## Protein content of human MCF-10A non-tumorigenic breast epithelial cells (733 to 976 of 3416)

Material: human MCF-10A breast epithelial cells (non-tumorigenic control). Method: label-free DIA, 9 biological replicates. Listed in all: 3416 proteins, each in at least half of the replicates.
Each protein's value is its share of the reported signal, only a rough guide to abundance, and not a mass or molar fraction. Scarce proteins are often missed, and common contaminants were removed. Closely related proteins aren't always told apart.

SF3B3 (Splicing factor 3B subunit 3) [Q15393]: 200 ppm; DNM2 (Dynamin-2) [P50570]: 200 ppm; ITGB1 (Integrin beta-1) [P05556]: 200 ppm; CNN2 (Calponin-2) [Q99439]: 200 ppm; PSMA3 (Proteasome subunit alpha type-3) [P25788]: 200 ppm; ELAVL1 (ELAV-like protein 1) [Q15717]: 200 ppm; NNT (NAD(P) transhydrogenase, mitochondrial) [Q13423]: 200 ppm; SAP18 (Histone deacetylase complex subunit SAP18) [O00422]: 200 ppm; DARS2 (Aspartate--tRNA ligase, mitochondrial) [Q6PI48]: 200 ppm; USP5 (Ubiquitin carboxyl-terminal hydrolase 5) [P45974]: 200 ppm; RAB21 (Ras-related protein Rab-21) [Q9UL25]: 200 ppm; RAB6A (Ras-related protein Rab-6A) [P20340]: 200 ppm; GNG12 (Guanine nucleotide-binding protein G(I)/G(S)/G(O) subunit gamma-12) [Q9UBI6]: 200 ppm.
PITRM1 (Presequence protease, mitochondrial) [Q5JRX3]: 200 ppm; NUDC (Nuclear migration protein nudC) [Q9Y266]: 200 ppm; SLC25A6 (ADP/ATP translocase 3) [P12236]: 200 ppm; SLC1A5 (Neutral amino acid transporter B(0)) [Q15758]: 200 ppm; LASP1 (LIM and SH3 domain protein 1) [Q14847]: 200 ppm; REEP5 (Receptor expression-enhancing protein 5) [Q00765]: 200 ppm; DNAJC3 (DnaJ homolog subfamily C member 3) [Q13217]: 200 ppm; PFN2 (Profilin-2) [P35080]: 200 ppm; PYGL (Glycogen phosphorylase, liver form) [P06737]: 200 ppm; ARF5 (ADP-ribosylation factor 5) [P84085]: 200 ppm; NDUFS7 (NADH dehydrogenase [ubiquinone] iron-sulfur protein 7, mitochondrial) [O75251]: 200 ppm; NASP (Nuclear autoantigenic sperm protein) [P49321]: 200 ppm; MRPL53 (Large ribosomal subunit protein mL53) [Q96EL3]: 200 ppm.
DPM1 (Dolichol-phosphate mannosyltransferase subunit 1) [O60762]: 200 ppm; PPID (Peptidyl-prolyl cis-trans isomerase D) [Q08752]: 200 ppm; CD151 (CD151 antigen) [P48509]: 200 ppm; LARS1 (Leucine--tRNA ligase, cytoplasmic) [Q9P2J5]: 200 ppm; TMED5 (Transmembrane emp24 domain-containing protein 5) [Q9Y3A6]: 200 ppm; HCFC1 (Host cell factor 1) [P51610]: 200 ppm; TRIM29 (Tripartite motif-containing protein 29) [Q14134]: 200 ppm; TMPO (Lamina-associated polypeptide 2, isoform alpha) [P42166]: 190 ppm; MAP4 (Microtubule-associated protein 4) [P27816]: 190 ppm; NEDD8 (Ubiquitin-like protein NEDD8) [Q15843]: 190 ppm; LMNB2 (Lamin-B2) [Q03252]: 190 ppm; TRIM28 (Transcription intermediary factor 1-beta) [Q13263]: 190 ppm; TRA2B (Transformer-2 protein homolog beta) [P62995]: 190 ppm.
OCIAD1 (OCIA domain-containing protein 1) [Q9NX40]: 190 ppm; IVD (Isovaleryl-CoA dehydrogenase, mitochondrial) [P26440]: 190 ppm; MRPS18B (Small ribosomal subunit protein mS40) [Q9Y676]: 190 ppm; EIF3J (Eukaryotic translation initiation factor 3 subunit J) [O75822]: 190 ppm; SDHB (Succinate dehydrogenase [ubiquinone] iron-sulfur subunit, mitochondrial) [P21912]: 190 ppm; CSNK1A1 (Casein kinase I isoform alpha) [P48729]: 190 ppm; ADAR (Double-stranded RNA-specific adenosine deaminase) [P55265]: 190 ppm; OXCT1 (Succinyl-CoA:3-ketoacid coenzyme A transferase 1, mitochondrial) [P55809]: 190 ppm; ECI1 (Enoyl-CoA delta isomerase 1, mitochondrial) [P42126]: 190 ppm; MKI67 (Proliferation marker protein Ki-67) [P46013]: 190 ppm; SKP1 (S-phase kinase-associated protein 1) [P63208]: 190 ppm; AP2M1 (AP-2 complex subunit mu) [Q96CW1]: 190 ppm; RTN3 (Reticulon-3) [O95197]: 190 ppm.
GAPVD1 (GTPase-activating protein and VPS9 domain-containing protein 1) [Q14C86]: 190 ppm; SGTA (Small glutamine-rich tetratricopeptide repeat-containing protein alpha) [O43765]: 190 ppm; SRI (Sorcin) [P30626]: 190 ppm; UBE2L3 (Ubiquitin-conjugating enzyme E2 L3) [P68036]: 190 ppm; LAP3 (Cytosol aminopeptidase) [P28838]: 190 ppm; HUWE1 (E3 ubiquitin-protein ligase HUWE1) [Q7Z6Z7]: 190 ppm; YWHAH (14-3-3 protein eta) [Q04917]: 190 ppm; PDLIM4 (PDZ and LIM domain protein 4) [P50479]: 190 ppm; PTTG1IP (Pituitary tumor-transforming gene 1 protein-interacting protein) [P53801]: 180 ppm; SLC16A1 (Monocarboxylate transporter 1) [P53985]: 180 ppm; ERH (Enhancer of rudimentary homolog) [P84090]: 180 ppm; SF3B1 (Splicing factor 3B subunit 1) [O75533]: 180 ppm; MRPL11 (Large ribosomal subunit protein uL11m) [Q9Y3B7]: 180 ppm.
PSMC1 (26S proteasome regulatory subunit 4) [P62191]: 180 ppm; APEH (Acylamino-acid-releasing enzyme) [P13798]: 180 ppm; RAB2A (Ras-related protein Rab-2A) [P61019]: 180 ppm; ARCN1 (Coatomer subunit delta) [P48444]: 180 ppm; CAPN1 (Calpain-1 catalytic subunit) [P07384]: 180 ppm; NAPRT (Nicotinate phosphoribosyltransferase) [Q6XQN6]: 180 ppm; PSMB5 (Proteasome subunit beta type-5) [P28074]: 180 ppm; PSMC3 (26S proteasome regulatory subunit 6A) [P17980]: 180 ppm; AP1M1 (AP-1 complex subunit mu-1) [Q9BXS5]: 180 ppm; ARPC1B (Actin-related protein 2/3 complex subunit 1B) [O15143]: 180 ppm; CAPN2 (Calpain-2 catalytic subunit) [P17655]: 180 ppm; VBP1 (Prefoldin subunit 3) [P61758]: 180 ppm; NDUFA4 (Cytochrome c oxidase subunit NDUFA4) [O00483]: 180 ppm.
PSMD14 (26S proteasome non-ATPase regulatory subunit 14) [O00487]: 180 ppm; F11R (Junctional adhesion molecule A) [Q9Y624]: 180 ppm; CNBP (CCHC-type zinc finger nucleic acid binding protein) [P62633]: 180 ppm; MYO1B (Unconventional myosin-Ib) [O43795]: 180 ppm; EIF3H (Eukaryotic translation initiation factor 3 subunit H) [O15372]: 180 ppm; NAA15 (N-alpha-acetyltransferase 15, NatA auxiliary subunit) [Q9BXJ9]: 180 ppm; PSME1 (Proteasome activator complex subunit 1) [Q06323]: 180 ppm; TIMM13 (Mitochondrial import inner membrane translocase subunit Tim13) [Q9Y5L4]: 180 ppm; SUCLA2 (Succinate--CoA ligase [ADP-forming] subunit beta, mitochondrial) [Q9P2R7]: 180 ppm; TES (Testin) [Q9UGI8]: 170 ppm; NDUFA10 (NADH dehydrogenase [ubiquinone] 1 alpha subcomplex subunit 10, mitochondrial) [O95299]: 170 ppm; SNRNP70 (U1 small nuclear ribonucleoprotein 70 kDa) [P08621]: 170 ppm; SEC14L2 (SEC14-like protein 2) [O76054]: 170 ppm.
NUMA1 (Nuclear mitotic apparatus protein 1) [Q14980]: 170 ppm; COPG1 (Coatomer subunit gamma-1) [Q9Y678]: 170 ppm; TNKS1BP1 (182 kDa tankyrase-1-binding protein) [Q9C0C2]: 170 ppm; JAGN1 (Protein jagunal homolog 1) [Q8N5M9]: 170 ppm; PRPF8 (Pre-mRNA-processing-splicing factor 8) [Q6P2Q9]: 170 ppm; ITGB6 (Integrin beta-6) [P18564]: 170 ppm; BUB3 (Mitotic checkpoint protein BUB3) [O43684]: 170 ppm; GARS1 (Glycine--tRNA ligase) [P41250]: 170 ppm; OCIAD2 (OCIA domain-containing protein 2) [Q56VL3]: 170 ppm; DHRS4 (Dehydrogenase/reductase SDR family member 4) [Q9BTZ2]: 170 ppm; SNRPA (U1 small nuclear ribonucleoprotein A) [P09012]: 170 ppm; PSMC5 (26S proteasome regulatory subunit 8) [P62195]: 170 ppm; NSDHL (Sterol-4-alpha-carboxylate 3-dehydrogenase, decarboxylating) [Q15738]: 170 ppm.
RAB9A (Ras-related protein Rab-9A) [P51151]: 170 ppm; USO1 (General vesicular transport factor p115) [O60763]: 170 ppm; DNAJB1 (DnaJ homolog subfamily B member 1) [P25685]: 170 ppm; FAM162A (Protein FAM162A) [Q96A26]: 170 ppm; FAM83H (Protein FAM83H) [Q6ZRV2]: 170 ppm; PLOD3 (Multifunctional procollagen lysine hydroxylase and glycosyltransferase LH3) [O60568]: 170 ppm; STRAP (Serine-threonine kinase receptor-associated protein) [Q9Y3F4]: 170 ppm; CTNNB1 (Catenin beta-1) [P35222]: 170 ppm; PSMB2 (Proteasome subunit beta type-2) [P49721]: 170 ppm; CORO1C (Coronin-1C) [Q9ULV4]: 170 ppm; SEPTIN9 (Septin-9) [Q9UHD8]: 170 ppm; EIF3G (Eukaryotic translation initiation factor 3 subunit G) [O75821]: 170 ppm; NDUFC2 (NADH dehydrogenase [ubiquinone] 1 subunit C2) [O95298]: 170 ppm.
IPO5 (Importin-5) [O00410]: 170 ppm; RANGAP1 (Ran GTPase-activating protein 1) [P46060]: 170 ppm; ACAT2 (Acetyl-CoA acetyltransferase, cytosolic) [Q9BWD1]: 170 ppm; MTHFD1L (Monofunctional C1-tetrahydrofolate synthase, mitochondrial) [Q6UB35]: 170 ppm; GART (Trifunctional purine biosynthetic protein adenosine-3) [P22102]: 170 ppm; LYPLA1 (Acyl-protein thioesterase 1) [O75608]: 170 ppm; SLIRP (SRA stem-loop-interacting RNA-binding protein, mitochondrial) [Q9GZT3]: 170 ppm; PSMD2 (26S proteasome non-ATPase regulatory subunit 2) [Q13200]: 170 ppm; DHRS7 (Dehydrogenase/reductase SDR family member 7) [Q9Y394]: 170 ppm; ESD (S-formylglutathione hydrolase) [P10768]: 170 ppm; GLO1 (Lactoylglutathione lyase) [Q04760]: 170 ppm; RAB5C (Ras-related protein Rab-5C) [P51148]: 170 ppm; PSMA6 (Proteasome subunit alpha type-6) [P60900]: 170 ppm.
EFTUD2 (116 kDa U5 small nuclear ribonucleoprotein component) [Q15029]: 170 ppm; CMPK1 (UMP-CMP kinase) [P30085]: 160 ppm; CALD1 (Caldesmon) [Q05682]: 160 ppm; MEAK7 (MTOR-associated protein MEAK7) [Q6P9B6]: 160 ppm; PSAT1 (Phosphoserine aminotransferase) [Q9Y617]: 160 ppm; ERGIC3 (Endoplasmic reticulum-Golgi intermediate compartment protein 3) [Q9Y282]: 160 ppm; TICAM2 (TIR domain-containing adapter molecule 2) [Q86XR7]: 160 ppm; SQSTM1 (Sequestosome-1) [Q13501]: 160 ppm; HMOX2 (Heme oxygenase 2) [P30519]: 160 ppm; ALYREF (THO complex subunit 4) [Q86V81]: 160 ppm; BASP1 (Brain acid soluble protein 1) [P80723]: 160 ppm; TPD52L2 (Tumor protein D54) [O43399]: 160 ppm; TFAM (Transcription factor A, mitochondrial) [Q00059]: 160 ppm.
KHSRP (Far upstream element-binding protein 2) [Q92945]: 160 ppm; EIF3F (Eukaryotic translation initiation factor 3 subunit F) [O00303]: 160 ppm; DCTD (Deoxycytidylate deaminase) [P32321]: 160 ppm; EIF3A (Eukaryotic translation initiation factor 3 subunit A) [Q14152]: 160 ppm; FAM136A (Protein FAM136A) [Q96C01]: 160 ppm; MESD (LRP chaperone MESD) [Q14696]: 160 ppm; CNP (2',3'-cyclic-nucleotide 3'-phosphodiesterase) [P09543]: 160 ppm; HSPA4L (Heat shock 70 kDa protein 4L) [O95757]: 160 ppm; YBX3 (Y-box-binding protein 3) [P16989]: 160 ppm; PSMC2 (26S proteasome regulatory subunit 7) [P35998]: 160 ppm; PRKAR1A (cAMP-dependent protein kinase type I-alpha regulatory subunit) [P10644]: 160 ppm; TCERG1 (Transcription elongation regulator 1) [O14776]: 160 ppm; TOMM22 (Mitochondrial import receptor subunit TOM22 homolog) [Q9NS69]: 160 ppm.
P3H1 (Prolyl 3-hydroxylase 1) [Q32P28]: 160 ppm; GPD2 (Glycerol-3-phosphate dehydrogenase, mitochondrial) [P43304]: 160 ppm; DDX1 (ATP-dependent RNA helicase DDX1) [Q92499]: 160 ppm; PSMD12 (26S proteasome non-ATPase regulatory subunit 12) [O00232]: 160 ppm; CDC37 (Hsp90 co-chaperone Cdc37) [Q16543]: 160 ppm; HSD17B8 ((3R)-3-hydroxyacyl-CoA dehydrogenase) [Q92506]: 160 ppm; SF3B2 (Splicing factor 3B subunit 2) [Q13435]: 160 ppm; PFDN2 (Prefoldin subunit 2) [Q9UHV9]: 160 ppm; YTHDF2 (YTH domain-containing family protein 2) [Q9Y5A9]: 160 ppm; GHITM (Growth hormone-inducible transmembrane protein) [Q9H3K2]: 160 ppm; SUCLG2 (Succinate--CoA ligase [GDP-forming] subunit beta, mitochondrial) [Q96I99]: 160 ppm; UBE2I (SUMO-conjugating enzyme UBC9) [P63279]: 160 ppm; GFM1 (Elongation factor G, mitochondrial) [Q96RP9]: 160 ppm.
NDUFS2 (NADH dehydrogenase [ubiquinone] iron-sulfur protein 2, mitochondrial) [O75306]: 160 ppm; NDUFS6 (NADH dehydrogenase [ubiquinone] iron-sulfur protein 6, mitochondrial) [O75380]: 160 ppm; RPA1 (Replication protein A 70 kDa DNA-binding subunit) [P27694]: 150 ppm; RPL36AL (Ribosomal protein eL42-like) [Q969Q0]: 150 ppm; PNP (Purine nucleoside phosphorylase) [P00491]: 150 ppm; DHX15 (ATP-dependent RNA helicase DHX15) [O43143]: 150 ppm; TMED9 (Transmembrane emp24 domain-containing protein 9) [Q9BVK6]: 150 ppm; COPS2 (COP9 signalosome complex subunit 2) [P61201]: 150 ppm; NAMPT (Nicotinamide phosphoribosyltransferase) [P43490]: 150 ppm; GSTK1 (Glutathione S-transferase kappa 1) [Q9Y2Q3]: 150 ppm; RRBP1 (Ribosome-binding protein 1) [Q9P2E9]: 150 ppm; VAPB (Vesicle-associated membrane protein-associated protein B/C) [O95292]: 150 ppm; TPM2 (Tropomyosin beta chain) [P07951]: 150 ppm.
HLA-A (HLA class I histocompatibility antigen, A alpha chain) [P04439]: 150 ppm; CTSZ (Cathepsin Z) [Q9UBR2]: 150 ppm; FKBP3 (Peptidyl-prolyl cis-trans isomerase FKBP3) [Q00688]: 150 ppm; SNF8 (Vacuolar-sorting protein SNF8) [Q96H20]: 150 ppm; NOP56 (Nucleolar protein 56) [O00567]: 150 ppm; GNPDA1 (Glucosamine-6-phosphate deaminase 1) [P46926]: 150 ppm; MTPN (Myotrophin) [P58546]: 150 ppm; EIF1AX (Eukaryotic translation initiation factor 1A, X-chromosomal) [P47813]: 150 ppm; DUT (Deoxyuridine 5'-triphosphate nucleotidohydrolase, mitochondrial) [P33316]: 150 ppm; SNRPGP15/SNRPG (Putative small nuclear ribonucleoprotein G-like protein 15) [A8MWD9]: 150 ppm; PGM2 (Phosphopentomutase) [Q96G03]: 150 ppm; RNPS1 (RNA-binding protein with serine-rich domain 1) [Q15287]: 150 ppm; MRTO4 (mRNA turnover protein 4 homolog) [Q9UKD2]: 150 ppm.
TAPBP (Tapasin) [O15533]: 150 ppm; KARS1 (Lysine--tRNA ligase) [Q15046]: 150 ppm; PTCD3 (Small ribosomal subunit protein mS39) [Q96EY7]: 150 ppm; RBM25 (RNA-binding protein 25) [P49756]: 150 ppm; PREP (Prolyl endopeptidase) [P48147]: 150 ppm; SRPRB (Signal recognition particle receptor subunit beta) [Q9Y5M8]: 150 ppm; ACSS2 (Acetyl-coenzyme A synthetase, cytoplasmic) [Q9NR19]: 150 ppm; NDUFS8 (NADH dehydrogenase [ubiquinone] iron-sulfur protein 8, mitochondrial) [O00217]: 150 ppm; RCC2 (Protein RCC2) [Q9P258]: 150 ppm; PSMD3 (26S proteasome non-ATPase regulatory subunit 3) [O43242]: 150 ppm; PDCD11 (Protein RRP5 homolog) [Q14690]: 150 ppm; EIF3K (Eukaryotic translation initiation factor 3 subunit K) [Q9UBQ5]: 150 ppm; NDUFV1 (NADH dehydrogenase [ubiquinone] flavoprotein 1, mitochondrial) [P49821]: 150 ppm.
TIMM50 (Mitochondrial import inner membrane translocase subunit TIM50) [Q3ZCQ8]: 150 ppm; EIF4E (Eukaryotic translation initiation factor 4E) [P06730]: 150 ppm; UBE2V2 (Ubiquitin-conjugating enzyme E2 variant 2) [Q15819]: 150 ppm; NOMO1 (BOS complex subunit NOMO1) [Q15155]: 150 ppm; RECQL (ATP-dependent DNA helicase Q1) [P46063]: 150 ppm; PPP2CB (Serine/threonine-protein phosphatase 2A catalytic subunit beta isoform) [P62714]: 150 ppm; GSPT1 (Eukaryotic peptide chain release factor GTP-binding subunit ERF3A) [P15170]: 150 ppm; PSMD5 (26S proteasome non-ATPase regulatory subunit 5) [Q16401]: 150 ppm; PGAM5 (Serine/threonine-protein phosphatase PGAM5, mitochondrial) [Q96HS1]: 150 ppm; SRRM1 (Serine/arginine repetitive matrix protein 1) [Q8IYB3]: 150 ppm; IPO7 (Importin-7) [O95373]: 150 ppm; EIF5B (Eukaryotic translation initiation factor 5B) [O60841]: 150 ppm; DYNC1I2 (Cytoplasmic dynein 1 intermediate chain 2) [Q13409]: 150 ppm.
SLC35B2 (Adenosine 3'-phospho 5'-phosphosulfate transporter 1) [Q8TB61]: 150 ppm; COX6B1 (Cytochrome c oxidase subunit 6B1) [P14854]: 150 ppm; NDUFA2 (NADH dehydrogenase [ubiquinone] 1 alpha subcomplex subunit 2) [O43678]: 150 ppm; FKBP2 (Peptidyl-prolyl cis-trans isomerase FKBP2) [P26885]: 150 ppm; EIF3L (Eukaryotic translation initiation factor 3 subunit L) [Q9Y262]: 140 ppm; PHGDH (D-3-phosphoglycerate dehydrogenase) [O43175]: 140 ppm; DYNC1H1 (Cytoplasmic dynein 1 heavy chain 1) [Q14204]: 140 ppm; NAP1L1 (Nucleosome assembly protein 1-like 1) [P55209]: 140 ppm; LSS (Lanosterol synthase) [P48449]: 140 ppm; NDUFA8 (NADH dehydrogenase [ubiquinone] 1 alpha subcomplex subunit 8) [P51970]: 140 ppm; FDXR (NADPH:adrenodoxin oxidoreductase, mitochondrial) [P22570]: 140 ppm; NENF (Neudesin) [Q9UMX5]: 140 ppm; HDLBP (Vigilin) [Q00341]: 140 ppm.
SCO1 (Protein SCO1 homolog, mitochondrial) [O75880]: 140 ppm; MANF (Mesencephalic astrocyte-derived neurotrophic factor) [P55145]: 140 ppm; AARS1 (Alanine--tRNA ligase, cytoplasmic) [P49588]: 140 ppm; UQCRB (Cytochrome b-c1 complex subunit 7) [P14927]: 140 ppm; CAVIN2 (Caveolae-associated protein 2) [O95810]: 140 ppm; COLGALT1 (Procollagen galactosyltransferase 1) [Q8NBJ5]: 140 ppm; TMEM70 (Transmembrane protein 70, mitochondrial) [Q9BUB7]: 140 ppm; ATP6V0D1 (V-type proton ATPase subunit d 1) [P61421]: 140 ppm; EPHX1 (Epoxide hydrolase 1) [P07099]: 140 ppm; EIF4B (Eukaryotic translation initiation factor 4B) [P23588]: 140 ppm.